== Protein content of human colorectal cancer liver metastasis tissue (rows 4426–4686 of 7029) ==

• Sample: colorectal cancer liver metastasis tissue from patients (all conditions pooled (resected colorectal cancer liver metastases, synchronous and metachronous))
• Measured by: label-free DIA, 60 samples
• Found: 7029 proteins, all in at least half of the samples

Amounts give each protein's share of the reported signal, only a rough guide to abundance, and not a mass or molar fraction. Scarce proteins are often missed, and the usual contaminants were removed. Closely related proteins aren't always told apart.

• PLEKHA1 – Pleckstrin homology domain-containing family A member 1 [Q9HB21]: 20 ppm, found in 59 of 60
• PRPF38B – Pre-mRNA-splicing factor 38B [Q5VTL8]: 20 ppm, found in 57 of 60
• TMEM35B – Transmembrane protein 35B [Q8NCS4]: 20 ppm, found in 55 of 60
• POLR1D – DNA-directed RNA polymerases I and III subunit RPAC2 [P0DPB6]: 20 ppm, found in 57 of 60
• VTI1B – Vesicle transport through interaction with t-SNAREs homolog 1B [Q9UEU0]: 20 ppm
• GPRC5C – G-protein coupled receptor family C group 5 member C [Q9NQ84]: 20 ppm, found in 55 of 60
• MAX – Protein max [P61244]: 20 ppm, found in 50 of 60
• BAG5 – BAG family molecular chaperone regulator 5 [Q9UL15]: 20 ppm
• RBM5 – RNA-binding protein 5 [P52756]: 20 ppm, found in 59 of 60
• CCDC51 – Mitochondrial potassium channel [Q96ER9]: 20 ppm, found in 59 of 60
• DCAF1 – DDB1- and CUL4-associated factor 1 [Q9Y4B6]: 20 ppm, found in 57 of 60
• INTS4 – Integrator complex subunit 4 [Q96HW7]: 20 ppm, found in 59 of 60
• CAPN7 – Calpain-7 [Q9Y6W3]: 20 ppm, found in 59 of 60
• UBR5 – E3 ubiquitin-protein ligase UBR5 [O95071]: 20 ppm, found in 56 of 60
• PAH – Phenylalanine-4-hydroxylase [P00439]: 20 ppm, found in 40 of 60
• UTP20 – Small subunit processome component 20 homolog [O75691]: 20 ppm, found in 55 of 60
• CCZ1B/CCZ1 – Vacuolar fusion protein CCZ1 homolog B [P86790]: 20 ppm, found in 58 of 60
• TYROBP – TYRO protein tyrosine kinase-binding protein [O43914]: 20 ppm, found in 59 of 60
• TTN – Titin [Q8WZ42]: 20 ppm, found in 57 of 60
• EXOSC5 – Exosome complex component RRP46 [Q9NQT4]: 20 ppm, found in 58 of 60
• RNASEH2C – Ribonuclease H2 subunit C [Q8TDP1]: 20 ppm, found in 57 of 60
• ATG9A – Autophagy-related protein 9A [Q7Z3C6]: 20 ppm, found in 57 of 60
• CWF19L1 – CWF19-like protein 1 [Q69YN2]: 20 ppm
• PPFIA1 – Liprin-alpha-1 [Q13136]: 20 ppm, found in 59 of 60
• XRCC4 – DNA repair protein XRCC4 [Q13426]: 20 ppm, found in 57 of 60
• SPATA20 – Spermatogenesis-associated protein 20 [Q8TB22]: 20 ppm, found in 53 of 60
• PPP1R13L – RelA-associated inhibitor [Q8WUF5]: 20 ppm, found in 57 of 60
• TXN2 – Thioredoxin, mitochondrial [Q99757]: 20 ppm, found in 57 of 60
• TBC1D23 – TBC1 domain family member 23 [Q9NUY8]: 20 ppm
• PCIF1 – mRNA (2'-O-methyladenosine-N(6)-)-methyltransferase [Q9H4Z3]: 20 ppm, found in 59 of 60
• NT5DC3 – 5'-nucleotidase domain-containing protein 3 [Q86UY8]: 20 ppm, found in 53 of 60
• SNAPIN – SNARE-associated protein Snapin [O95295]: 20 ppm, found in 54 of 60
• C11orf98 – Uncharacterized protein C11orf98 [E9PRG8]: 20 ppm, found in 50 of 60
• GPR107 – Protein GPR107 [Q5VW38]: 20 ppm, found in 57 of 60
• DAPK3 – Death-associated protein kinase 3 [O43293]: 20 ppm, found in 57 of 60
• ESRRB – Steroid hormone receptor ERR2 [O95718]: 20 ppm, found in 41 of 60
• LRRC1 – Leucine-rich repeat-containing protein 1 [Q9BTT6]: 20 ppm, found in 47 of 60
• PEX3 – Peroxisomal biogenesis factor 3 [P56589]: 20 ppm, found in 58 of 60
• CEBPB – CCAAT/enhancer-binding protein beta [P17676]: 20 ppm, found in 56 of 60
• LRRK1 – Leucine-rich repeat serine/threonine-protein kinase 1 [Q38SD2]: 20 ppm, found in 33 of 60
• AKAP8 – A-kinase anchor protein 8 [O43823]: 20 ppm
• ARL2BP – ADP-ribosylation factor-like protein 2-binding protein [Q9Y2Y0]: 20 ppm, found in 59 of 60
• WTAP – Pre-mRNA-splicing regulator WTAP [Q15007]: 20 ppm, found in 57 of 60
• GSPT2 – Eukaryotic peptide chain release factor GTP-binding subunit ERF3B [Q8IYD1]: 20 ppm, found in 57 of 60
• CERS6 – Ceramide synthase 6 [Q6ZMG9]: 20 ppm, found in 46 of 60
• COQ3 – Ubiquinone biosynthesis O-methyltransferase, mitochondrial [Q9NZJ6]: 20 ppm, found in 54 of 60
• DIMT1 – Dimethyladenosine transferase [Q9UNQ2]: 20 ppm, found in 56 of 60
• IRAK4 – Interleukin-1 receptor-associated kinase 4 [Q9NWZ3]: 20 ppm
• MARCHF5 – E3 ubiquitin-protein ligase MARCHF5 [Q9NX47]: 20 ppm
• SLAIN2 – SLAIN motif-containing protein 2 [Q9P270]: 20 ppm, found in 57 of 60
• OARD1 – ADP-ribose glycohydrolase OARD1 [Q9Y530]: 20 ppm, found in 57 of 60
• COL17A1 – Collagen alpha-1(XVII) chain [Q9UMD9]: 20 ppm, found in 45 of 60
• GALNT12 – Polypeptide N-acetylgalactosaminyltransferase 12 [Q8IXK2]: 20 ppm, found in 48 of 60
• HSPA4L – Heat shock 70 kDa protein 4L [O95757]: 20 ppm, found in 58 of 60
• AKAP13 – A-kinase anchor protein 13 [Q12802]: 20 ppm
• ACSM2A – Acyl-coenzyme A synthetase ACSM2A, mitochondrial [Q08AH3]: 20 ppm, found in 35 of 60
• PRKCB – Protein kinase C beta type [P05771]: 20 ppm, found in 51 of 60
• FCGBP – IgGFc-binding protein [Q9Y6R7]: 20 ppm, found in 52 of 60
• TFIP11 – Tuftelin-interacting protein 11 [Q9UBB9]: 20 ppm, found in 56 of 60
• SRPK2 – SRSF protein kinase 2 [P78362]: 20 ppm, found in 59 of 60
• ATP2C1 – Calcium-transporting ATPase type 2C member 1 [P98194]: 20 ppm, found in 58 of 60
• ZMYND8 – MYND-type zinc finger-containing chromatin reader ZMYND8 [Q9ULU4]: 20 ppm, found in 59 of 60
• MAD1L1 – Mitotic spindle assembly checkpoint protein MAD1 [Q9Y6D9]: 20 ppm, found in 58 of 60
• PCID2 – PCI domain-containing protein 2 [Q5JVF3]: 20 ppm, found in 57 of 60
• SMURF1 – E3 ubiquitin-protein ligase SMURF1 [Q9HCE7]: 20 ppm, found in 46 of 60
• PPAN – Suppressor of SWI4 1 homolog [Q9NQ55]: 20 ppm, found in 53 of 60
• RFX5 – DNA-binding protein RFX5 [P48382]: 20 ppm, found in 48 of 60
• DHX38 – Pre-mRNA-splicing factor ATP-dependent RNA helicase PRP16 [Q92620]: 20 ppm
• CBX8 – Chromobox protein homolog 8 [Q9HC52]: 20 ppm, found in 51 of 60
• MAPK9 – Mitogen-activated protein kinase 9 [P45984]: 20 ppm, found in 59 of 60
• PRTFDC1 – Phosphoribosyltransferase domain-containing protein 1 [Q9NRG1]: 20 ppm, found in 57 of 60
• AGTRAP – Type-1 angiotensin II receptor-associated protein [Q6RW13]: 20 ppm, found in 58 of 60
• RABGGTB – Geranylgeranyl transferase type-2 subunit beta [P53611]: 20 ppm
• QSOX2 – Sulfhydryl oxidase 2 [Q6ZRP7]: 20 ppm, found in 51 of 60
• GYS2 – Glycogen [starch] synthase, liver [P54840]: 19 ppm, found in 35 of 60
• SGCB – Beta-sarcoglycan [Q16585]: 19 ppm, found in 46 of 60
• FBXO7 – F-box only protein 7 [Q9Y3I1]: 19 ppm, found in 59 of 60
• DOP1B – Protein DOP1B [Q9Y3R5]: 19 ppm, found in 57 of 60
• VCAM1 – Vascular cell adhesion protein 1 [P19320]: 19 ppm, found in 59 of 60
• ZNF598 – E3 ubiquitin-protein ligase ZNF598 [Q86UK7]: 19 ppm, found in 56 of 60
• NUMBL – Numb-like protein [Q9Y6R0]: 19 ppm, found in 57 of 60
• CASP7 – Caspase-7 [P55210]: 19 ppm, found in 59 of 60
• NF1 – Neurofibromin [P21359]: 19 ppm
• HLA-F – HLA class I histocompatibility antigen, alpha chain F [P30511]: 19 ppm
• IGHV3-72 – Immunoglobulin heavy variable 3-72 [A0A0B4J1Y9]: 19 ppm, found in 42 of 60
• RASAL3 – RAS protein activator like-3 [Q86YV0]: 19 ppm, found in 55 of 60
• PLCD1 – 1-phosphatidylinositol 4,5-bisphosphate phosphodiesterase delta-1 [P51178]: 19 ppm
• POLR3F – DNA-directed RNA polymerase III subunit RPC6 [Q9H1D9]: 19 ppm, found in 48 of 60
• NUDT16L1 – Tudor-interacting repair regulator protein [Q9BRJ7]: 19 ppm, found in 58 of 60
• BRD3 – Bromodomain-containing protein 3 [Q15059]: 19 ppm, found in 55 of 60
• UPF2 – Regulator of nonsense transcripts 2 [Q9HAU5]: 19 ppm
• RBM33 – RNA-binding protein 33 [Q96EV2]: 19 ppm, found in 53 of 60
• AACS – Acetoacetyl-CoA synthetase [Q86V21]: 19 ppm, found in 58 of 60
• NEB/NEBL – Nebulin [P20929]: 19 ppm, found in 49 of 60
• FIBP – Acidic fibroblast growth factor intracellular-binding protein [O43427]: 19 ppm, found in 55 of 60
• UBASH3B – Ubiquitin-associated and SH3 domain-containing protein B [Q8TF42]: 19 ppm, found in 43 of 60
• EXOSC1 – Exosome complex component CSL4 [Q9Y3B2]: 19 ppm, found in 56 of 60
• GABPA – GA-binding protein alpha chain [Q06546]: 19 ppm
• GZMK – Granzyme K [P49863]: 19 ppm, found in 43 of 60
• XPC – DNA repair protein complementing XP-C cells [Q01831]: 19 ppm, found in 59 of 60
• CDKAL1 – Threonylcarbamoyladenosine tRNA methylthiotransferase [Q5VV42]: 19 ppm, found in 50 of 60
• FAAH – Fatty-acid amide hydrolase 1 [O00519]: 19 ppm, found in 57 of 60
• ARR3 – Arrestin-C [P36575]: 19 ppm, found in 44 of 60
• ANAPC4 – Anaphase-promoting complex subunit 4 [Q9UJX5]: 19 ppm, found in 56 of 60
• FXN – Frataxin, mitochondrial [Q16595]: 19 ppm, found in 53 of 60
• TRABD – TraB domain-containing protein [Q9H4I3]: 19 ppm, found in 59 of 60
• BCL10 – B-cell lymphoma/leukemia 10 [O95999]: 19 ppm, found in 58 of 60
• TERF2IP – Telomeric repeat-binding factor 2-interacting protein 1 [Q9NYB0]: 19 ppm, found in 59 of 60
• CWC15 – Spliceosome-associated protein CWC15 homolog [Q9P013]: 19 ppm, found in 51 of 60
• DHX36 – ATP-dependent DNA/RNA helicase DHX36 [Q9H2U1]: 19 ppm, found in 55 of 60
• PALD1 – Paladin [Q9ULE6]: 19 ppm, found in 58 of 60
• RBM42 – RNA-binding protein 42 [Q9BTD8]: 19 ppm, found in 55 of 60
• CTDP1 – RNA polymerase II subunit A C-terminal domain phosphatase [Q9Y5B0]: 19 ppm, found in 59 of 60
• INTS1 – Integrator complex subunit 1 [Q8N201]: 19 ppm, found in 58 of 60
• ALG3 – Dol-P-Man:Man(5)GlcNAc(2)-PP-Dol alpha-1,3-mannosyltransferase [Q92685]: 19 ppm, found in 57 of 60
• APAF1 – Apoptotic protease-activating factor 1 [O14727]: 19 ppm, found in 59 of 60
• DNAJC1 – DnaJ homolog subfamily C member 1 [Q96KC8]: 19 ppm, found in 55 of 60
• PDCL – Phosducin-like protein [Q13371]: 19 ppm, found in 51 of 60
• FNBP1L – Formin-binding protein 1-like [Q5T0N5]: 19 ppm, found in 56 of 60
• DOK1 – Docking protein 1 [Q99704]: 19 ppm, found in 58 of 60
• IGLV9-49 – Immunoglobulin lambda variable 9-49 [A0A0B4J1Y8]: 19 ppm, found in 42 of 60
• IGSF8 – Immunoglobulin superfamily member 8 [Q969P0]: 19 ppm, found in 59 of 60
• IGHV3-49/IGHV3-73 – Immunoglobulin heavy variable 3-49 [A0A0A0MS15]: 19 ppm, found in 47 of 60
• MGAM – Maltase-glucoamylase [O43451]: 19 ppm, found in 48 of 60
• PAAF1 – Proteasomal ATPase-associated factor 1 [Q9BRP4]: 19 ppm, found in 57 of 60
• PLA2G15 – Lysosomal phospholipase A and acyltransferase [Q8NCC3]: 19 ppm, found in 56 of 60
• HIF1AN – Hypoxia-inducible factor 1-alpha inhibitor [Q9NWT6]: 19 ppm, found in 58 of 60
• GTF2B – Transcription initiation factor IIB [Q00403]: 19 ppm
• GTF3C2 – General transcription factor 3C polypeptide 2 [Q8WUA4]: 19 ppm, found in 58 of 60
• CLIP2 – CAP-Gly domain-containing linker protein 2 [Q9UDT6]: 19 ppm, found in 57 of 60
• METTL14 – N(6)-adenosine-methyltransferase non-catalytic subunit METTL14 [Q9HCE5]: 19 ppm
• PZP – Pregnancy zone protein [P20742]: 19 ppm, found in 44 of 60
• RCSD1 – CapZ-interacting protein [Q6JBY9]: 19 ppm, found in 56 of 60
• LDAH – Lipid droplet-associated hydrolase [Q9H6V9]: 19 ppm
• DOCK10 – Dedicator of cytokinesis protein 10 [Q96BY6]: 19 ppm, found in 52 of 60
• HOOK1 – Protein Hook homolog 1 [Q9UJC3]: 19 ppm, found in 53 of 60
• WDR91 – WD repeat-containing protein 91 [A4D1P6]: 19 ppm
• SMAD3 – Mothers against decapentaplegic homolog 3 [P84022]: 19 ppm, found in 50 of 60
• PGS1 – CDP-diacylglycerol--glycerol-3-phosphate 3-phosphatidyltransferase, mitochondrial [Q32NB8]: 19 ppm, found in 54 of 60
• STK38L – Serine/threonine-protein kinase 38-like [Q9Y2H1]: 19 ppm, found in 58 of 60
• IFT27 – Intraflagellar transport protein 27 homolog [Q9BW83]: 19 ppm
• CEACAM8 – Cell adhesion molecule CEACAM8 [P31997]: 19 ppm, found in 41 of 60
• CDK12 – Cyclin-dependent kinase 12 [Q9NYV4]: 19 ppm, found in 59 of 60
• CDC16 – Cell division cycle protein 16 homolog [Q13042]: 19 ppm, found in 57 of 60
• SH3BP4 – SH3 domain-binding protein 4 [Q9P0V3]: 19 ppm, found in 56 of 60
• TOR1B – Torsin-1B [O14657]: 19 ppm, found in 59 of 60
• DNAJC17 – DnaJ homolog subfamily C member 17 [Q9NVM6]: 19 ppm, found in 53 of 60
• H1-3 – Histone H1.3 [P16402]: 19 ppm, found in 46 of 60
• CD53 – Leukocyte surface antigen CD53 [P19397]: 19 ppm, found in 55 of 60
• ATP8B1 – Phospholipid-transporting ATPase IC [O43520]: 19 ppm, found in 57 of 60
• COMMD5 – COMM domain-containing protein 5 [Q9GZQ3]: 19 ppm, found in 55 of 60
• STAG1 – Cohesin subunit SA-1 [Q8WVM7]: 19 ppm, found in 57 of 60
• NECAP1 – Adaptin ear-binding coat-associated protein 1 [Q8NC96]: 19 ppm, found in 59 of 60
• EPS8L1 – Epidermal growth factor receptor kinase substrate 8-like protein 1 [Q8TE68]: 19 ppm, found in 52 of 60
• SYNE1 – Nesprin-1 [Q8NF91]: 19 ppm, found in 58 of 60
• SDC2 – Syndecan-2 [P34741]: 19 ppm, found in 58 of 60
• SNX15 – Sorting nexin-15 [Q9NRS6]: 19 ppm, found in 56 of 60
• PAFAH2 – Platelet-activating factor acetylhydrolase 2, cytoplasmic [Q99487]: 19 ppm, found in 59 of 60
• NLRX1 – NLR family member X1 [Q86UT6]: 19 ppm, found in 59 of 60
• GATB – Glutamyl-tRNA(Gln) amidotransferase subunit B, mitochondrial [O75879]: 19 ppm, found in 52 of 60
• RBPMS – RNA-binding protein with multiple splicing [Q93062]: 19 ppm, found in 55 of 60
• PHYHD1 – Phytanoyl-CoA dioxygenase domain-containing protein 1 [Q5SRE7]: 19 ppm, found in 47 of 60
• DOCK6 – Dedicator of cytokinesis protein 6 [Q96HP0]: 19 ppm, found in 56 of 60
• MMAA – Methylmalonic aciduria type A protein, mitochondrial [Q8IVH4]: 19 ppm, found in 59 of 60
• RPS6KB1 – Ribosomal protein S6 kinase beta-1 [P23443]: 19 ppm, found in 53 of 60
• CSNK1G3 – Casein kinase I isoform gamma-3 [Q9Y6M4]: 19 ppm, found in 54 of 60
• RAB3A – Ras-related protein Rab-3A [P20336]: 19 ppm, found in 43 of 60
• GTF3C5 – General transcription factor 3C polypeptide 5 [Q9Y5Q8]: 19 ppm, found in 57 of 60
• ARB2A – Cotranscriptional regulator ARB2A [Q8WUF8]: 19 ppm
• VIPAS39 – Spermatogenesis-defective protein 39 homolog [Q9H9C1]: 19 ppm, found in 59 of 60
• CYB5R2 – NADH-cytochrome b5 reductase 2 [Q6BCY4]: 19 ppm
• PHIP/BRWD1 – PH-interacting protein [Q8WWQ0]: 19 ppm, found in 59 of 60
• PHKB – Phosphorylase b kinase regulatory subunit beta [Q93100]: 19 ppm
• CMPK2 – UMP-CMP kinase 2, mitochondrial [Q5EBM0]: 19 ppm, found in 58 of 60
• CHCHD4 – Mitochondrial intermembrane space import and assembly protein 40 [Q8N4Q1]: 18 ppm, found in 52 of 60
• CDK6 – Cyclin-dependent kinase 6 [Q00534]: 18 ppm
• CDK9 – Cyclin-dependent kinase 9 [P50750]: 18 ppm, found in 59 of 60
• UBE2G2 – Ubiquitin-conjugating enzyme E2 G2 [P60604]: 18 ppm, found in 59 of 60
• SIGIRR – Single Ig IL-1-related receptor [Q6IA17]: 18 ppm, found in 55 of 60
• PPBP – Platelet basic protein [P02775]: 18 ppm, found in 40 of 60
• PLEKHF1 – Pleckstrin homology domain-containing family F member 1 [Q96S99]: 18 ppm, found in 59 of 60
• SMTN – Smoothelin [P53814]: 18 ppm, found in 59 of 60
• CENPB – Major centromere autoantigen B [P07199]: 18 ppm, found in 52 of 60
• GUCY1B1 – Guanylate cyclase soluble subunit beta-1 [Q02153]: 18 ppm, found in 54 of 60
• TSPAN14 – Tetraspanin-14 [Q8NG11]: 18 ppm, found in 53 of 60
• FAM107B – Protein FAM107B [Q9H098]: 18 ppm, found in 54 of 60
• CTDNEP1 – CTD nuclear envelope phosphatase 1 [O95476]: 18 ppm, found in 53 of 60
• SMPDL3B – Acid sphingomyelinase-like phosphodiesterase 3b [Q92485]: 18 ppm, found in 53 of 60
• RGS19 – Regulator of G-protein signaling 19 [P49795]: 18 ppm, found in 44 of 60
• LYRM4 – LYR motif-containing protein 4 [Q9HD34]: 18 ppm, found in 54 of 60
• DMTN – Dematin [Q08495]: 18 ppm, found in 49 of 60
• TRAF6 – TNF receptor-associated factor 6 [Q9Y4K3]: 18 ppm, found in 59 of 60
• RRP8 – Ribosomal RNA-processing protein 8 [O43159]: 18 ppm, found in 59 of 60
• MTMR14 – Phosphatidylinositol-3,5-bisphosphate 3-phosphatase MTMR14 [Q8NCE2]: 18 ppm
• ZDHHC20 – Palmitoyltransferase ZDHHC20 [Q5W0Z9]: 18 ppm, found in 56 of 60
• MYCBP – c-Myc-binding protein [Q99417]: 18 ppm, found in 32 of 60
• CPN1 – Carboxypeptidase N catalytic chain [P15169]: 18 ppm, found in 58 of 60
• IGHV5-10-1 – Immunoglobulin heavy variable 5-10-1 [A0A0J9YXX1]: 18 ppm, found in 37 of 60
• OXR1 – Oxidation resistance protein 1 [Q8N573]: 18 ppm, found in 59 of 60
• MAP2K6 – Dual specificity mitogen-activated protein kinase kinase 6 [P52564]: 18 ppm, found in 54 of 60
• ABCB10 – ATP-binding cassette sub-family B member 10, mitochondrial [Q9NRK6]: 18 ppm, found in 59 of 60
• TSPAN3 – Tetraspanin-3 [O60637]: 18 ppm, found in 53 of 60
• EDEM3 – ER degradation-enhancing alpha-mannosidase-like protein 3 [Q9BZQ6]: 18 ppm, found in 57 of 60
• CYRIA – CYFIP-related Rac1 interactor A [Q9H0Q0]: 18 ppm
• RIF1 – Telomere-associated protein RIF1 [Q5UIP0]: 18 ppm, found in 51 of 60
• SPAST – Spastin [Q9UBP0]: 18 ppm, found in 55 of 60
• SPN – Leukosialin [P16150]: 18 ppm, found in 52 of 60
• TMED3 – Transmembrane emp24 domain-containing protein 3 [Q9Y3Q3]: 18 ppm, found in 57 of 60
• UTP3 – Something about silencing protein 10 [Q9NQZ2]: 18 ppm, found in 57 of 60
• PLPP3 – Phospholipid phosphatase 3 [O14495]: 18 ppm, found in 49 of 60
• VIRMA – Protein virilizer homolog [Q69YN4]: 18 ppm, found in 51 of 60
• NSRP1 – Nuclear speckle splicing regulatory protein 1 [Q9H0G5]: 18 ppm, found in 50 of 60
• CNOT9 – CCR4-NOT transcription complex subunit 9 [Q92600]: 18 ppm, found in 59 of 60
• PRRC2A – Protein PRRC2A [P48634]: 18 ppm, found in 57 of 60
• RBKS – Ribokinase [Q9H477]: 18 ppm, found in 59 of 60
• NIPBL – Nipped-B-like protein [Q6KC79]: 18 ppm, found in 59 of 60
• MINPP1 – Multiple inositol polyphosphate phosphatase 1 [Q9UNW1]: 18 ppm, found in 59 of 60
• ACAP1 – Arf-GAP with coiled-coil, ANK repeat and PH domain-containing protein 1 [Q15027]: 18 ppm, found in 49 of 60
• URB2 – Unhealthy ribosome biogenesis protein 2 homolog [Q14146]: 18 ppm, found in 51 of 60
• FUT6 – 4-galactosyl-N-acetylglucosaminide 3-alpha-L-fucosyltransferase FUT6 [P51993]: 18 ppm, found in 41 of 60
• LAIR1 – Leukocyte-associated immunoglobulin-like receptor 1 [Q6GTX8]: 18 ppm, found in 58 of 60
• MICU2 – Calcium uptake protein 2, mitochondrial [Q8IYU8]: 18 ppm, found in 54 of 60
• CAMSAP3 – Calmodulin-regulated spectrin-associated protein 3 [Q9P1Y5]: 18 ppm, found in 53 of 60
• PDE3A – cGMP-inhibited 3',5'-cyclic phosphodiesterase 3A [Q14432]: 18 ppm, found in 55 of 60
• TOM1L2 – TOM1-like protein 2 [Q6ZVM7]: 18 ppm
• NAT1 – Arylamine N-acetyltransferase 1 [P18440]: 18 ppm, found in 59 of 60
• MPZL1 – Myelin protein zero-like protein 1 [O95297]: 18 ppm, found in 58 of 60
• LILRA4/LILRB3/LILRA3/… – Leukocyte immunoglobulin-like receptor subfamily A member 4 [P59901]: 18 ppm, found in 58 of 60
• MYO15B – Unconventional myosin-XVB [Q96JP2]: 18 ppm, found in 52 of 60
• TONSL – Tonsoku-like protein [Q96HA7]: 18 ppm, found in 45 of 60
• CCDC90B – Coiled-coil domain-containing protein 90B, mitochondrial [Q9GZT6]: 18 ppm
• HOGA1 – 4-hydroxy-2-oxoglutarate aldolase, mitochondrial [Q86XE5]: 18 ppm, found in 35 of 60
• STX17 – Syntaxin-17 [P56962]: 18 ppm, found in 58 of 60
• BIRC6 – Dual E2 ubiquitin-conjugating enzyme/E3 ubiquitin-protein ligase BIRC6 [Q9NR09]: 18 ppm, found in 58 of 60
• HYPK – Huntingtin-interacting protein K [Q9NX55]: 18 ppm, found in 49 of 60
• STARD3NL – STARD3 N-terminal-like protein [O95772]: 18 ppm, found in 58 of 60
• FYB1 – FYN-binding protein 1 [O15117]: 18 ppm
• DNAJC30 – DnaJ homolog subfamily C member 30, mitochondrial [Q96LL9]: 18 ppm, found in 53 of 60
• GALNT11 – Polypeptide N-acetylgalactosaminyltransferase 11 [Q8NCW6]: 18 ppm, found in 38 of 60
• ALPL – Alkaline phosphatase, tissue-nonspecific isozyme [P05186]: 18 ppm, found in 48 of 60
• TMEM120A – Transmembrane protein 120A [Q9BXJ8]: 18 ppm, found in 55 of 60
• DDC – Aromatic-L-amino-acid decarboxylase [P20711]: 18 ppm, found in 45 of 60
• SLC35F6 – Solute carrier family 35 member F6 [Q8N357]: 18 ppm
• GNAO1 – Guanine nucleotide-binding protein G(o) subunit alpha [P09471]: 18 ppm, found in 43 of 60
• VARS2 – Valine--tRNA ligase, mitochondrial [Q5ST30]: 18 ppm, found in 52 of 60
• ASCC2 – Activating signal cointegrator 1 complex subunit 2 [Q9H1I8]: 18 ppm, found in 56 of 60
• IRAK1 – Interleukin-1 receptor-associated kinase 1 [P51617]: 18 ppm, found in 51 of 60
• TMEM62 – Transmembrane protein 62 [Q0P6H9]: 18 ppm, found in 45 of 60
• WAPL – Wings apart-like protein homolog [Q7Z5K2]: 18 ppm, found in 57 of 60
• DHRS9 – Dehydrogenase/reductase SDR family member 9 [Q9BPW9]: 18 ppm, found in 33 of 60
• POLRMT – DNA-directed RNA polymerase, mitochondrial [O00411]: 18 ppm, found in 44 of 60
• INTS11 – Integrator complex subunit 11 [Q5TA45]: 18 ppm, found in 59 of 60
• MOB3A – MOB kinase activator 3A [Q96BX8]: 18 ppm, found in 58 of 60
• ENDOG – Endonuclease G, mitochondrial [Q14249]: 18 ppm, found in 55 of 60
• DENND4A – C-myc promoter-binding protein [Q7Z401]: 18 ppm, found in 48 of 60
• SERINC1 – Serine incorporator 1 [Q9NRX5]: 18 ppm, found in 59 of 60
• RRP1B – Ribosomal RNA processing protein 1 homolog B [Q14684]: 18 ppm, found in 54 of 60
• MT-CO3 – Cytochrome c oxidase subunit 3 [P00414]: 18 ppm, found in 57 of 60
• XDH – Xanthine dehydrogenase/oxidase [P47989]: 18 ppm, found in 41 of 60
• IRF9 – Interferon regulatory factor 9 [Q00978]: 18 ppm, found in 56 of 60
• TP53I11 – Tumor protein p53-inducible protein 11 [O14683]: 18 ppm, found in 57 of 60